# Tc00.1047053507837.50 (40S ribosomal protein S11, putative), Trypanosoma cruzi

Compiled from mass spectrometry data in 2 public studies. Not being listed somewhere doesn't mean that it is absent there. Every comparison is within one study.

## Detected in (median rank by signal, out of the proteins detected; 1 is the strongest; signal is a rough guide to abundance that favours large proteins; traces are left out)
* amastigotes; no. 120 of 4700 (1 study)
* epimastigotes; no. 220 of 7500 (1 study)
* cultured cells; no. 120 of 1900 (1 study)
* trypomastigotes; no. 260 of 3400 (1 study)